Title: Integration host factor (mihF), Mycobacterium tuberculosis

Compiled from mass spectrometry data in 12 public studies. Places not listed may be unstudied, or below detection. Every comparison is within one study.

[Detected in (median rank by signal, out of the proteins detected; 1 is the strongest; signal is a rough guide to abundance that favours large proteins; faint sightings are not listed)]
- cultured cells	rank 23 of 2000 (11 studies, middle half 10 to 79)

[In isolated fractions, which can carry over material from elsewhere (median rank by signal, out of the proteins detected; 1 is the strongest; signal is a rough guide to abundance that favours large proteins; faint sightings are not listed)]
- cultured cells, culture medium	rank 22 of 760 (2 studies, 11 to 34)

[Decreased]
- culture filtrate of Mycobacterium tuberculosis clinical isolate S169 cultures | acid stress pH 4.5 vs pH 6.5 | 5.1-fold (n=3)